**Znrf4 – E3 ubiquitin-protein ligase ZNRF4 in Mus musculus**

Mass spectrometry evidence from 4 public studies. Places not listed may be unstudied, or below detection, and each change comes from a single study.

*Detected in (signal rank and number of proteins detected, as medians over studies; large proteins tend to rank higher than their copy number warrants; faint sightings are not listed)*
- round spermatids; rank 2400 of 5200 (1 study)
- testis; rank 3300 of 7200 (2 studies, 3300 to 3400)

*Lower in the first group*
- testis of six-week-old male C57 mice; NHWD870 (4 mg/kg, 3 weeks) vs untreated: 1.5× (n=3)